# LOC106580446 Aminopeptidase W07G4.4, Salmo salar

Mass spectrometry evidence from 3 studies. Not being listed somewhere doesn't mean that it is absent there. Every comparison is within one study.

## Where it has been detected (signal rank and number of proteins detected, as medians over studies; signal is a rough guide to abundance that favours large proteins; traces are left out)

skin mucus — #230 of 860 (1 study)
pituitary gland — #770 of 9400 (1 study)
blood serum — #200 of 440 (1 study)
telencephalon — #1000 of 9700 (1 study)
medulla oblongata — #1400 of 9100 (1 study)
cerebellum — #1600 of 9300 (1 study)
optic tectum — #1600 of 9400 (1 study)